## rnc Ribonuclease 3, Staphylococcus aureus

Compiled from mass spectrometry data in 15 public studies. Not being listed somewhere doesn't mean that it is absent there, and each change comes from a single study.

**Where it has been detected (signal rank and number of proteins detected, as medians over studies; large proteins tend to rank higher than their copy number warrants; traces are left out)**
  cultured cells  no. 760 of 1500 (14 studies, middle half 610 to 790)

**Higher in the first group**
  growth in milk vs growth on bovine serum, in Staphylococcus aureus JE2 (MRSA) cultures grown on agar: 4.2× (n=5)

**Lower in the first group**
  500 µM 2,2-dipyridyl (6 h) vs untreated, in Staphylococcus aureus USA300 LAC wild-type cells grown in TSB: 1.7× (n=3)
  growth on bovine serum vs growth on BHI, in Staphylococcus aureus JE2 (MRSA) cultures grown on agar: 2.5× (n=5)